# PI 16:0_16:2

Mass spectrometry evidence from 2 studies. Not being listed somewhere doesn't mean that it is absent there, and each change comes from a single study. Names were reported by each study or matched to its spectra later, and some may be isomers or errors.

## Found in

* liver (Mus musculus); 1 study
* ear skin (Mus musculus); 1 study

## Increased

* liver of 8-10 week old male C57BL/6J mice | Fads2 knockout vs wild type | 2.3x (n=3)

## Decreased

* ear skin of mice at 10 weeks of age | Spade vs wild type at 10 weeks | 2x (n=3)